== Equus caballus Ribosome maturation protein SBDS (SBDS) ==

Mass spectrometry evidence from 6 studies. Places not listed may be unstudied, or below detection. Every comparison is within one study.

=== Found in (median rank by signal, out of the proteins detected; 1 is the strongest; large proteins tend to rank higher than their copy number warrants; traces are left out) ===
articular cartilage	#540 of 3000 (1 study)
superficial digital flexor tendon	#930 of 4600 (1 study)
right ventricle	#1000 of 4600 (1 study)
common digital extensor tendon	#1000 of 3800 (1 study)
deep digital flexor tendon	#1100 of 3900 (1 study)
left ventricle	#1100 of 3600 (2 studies, 970 to 1200)
right atrium	#1200 of 3900 (2 studies, 1100 to 1200)
left atrium	#1300 of 3800 (2 studies, 1100 to 1500)
myofibroblasts	#1300 of 3200 (1 study)
endometrium	#1200 of 2000 (1 study)